I79_004688, Eukaryotic translation initiation factor 5 in Cricetulus griseus

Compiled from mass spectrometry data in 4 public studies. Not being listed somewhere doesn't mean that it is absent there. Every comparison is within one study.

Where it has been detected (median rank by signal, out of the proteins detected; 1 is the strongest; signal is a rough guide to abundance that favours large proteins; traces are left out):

CHO-K1 cells  #1200 of 4400 (3 studies, 1100 to 1700)
CHO-K1GS cells  #1400 of 4700 (1 study)

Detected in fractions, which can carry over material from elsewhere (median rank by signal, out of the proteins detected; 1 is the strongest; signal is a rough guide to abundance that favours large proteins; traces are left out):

CHO cells, subcellular fractions pooled  #1200 of 4600 (1 study)

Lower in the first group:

stationary phase (168 h) vs exponential growth phase (96 h) — non-antibody-producing CHO-K1GS cells grown in shake-flask culture — 1.6-fold (n=4)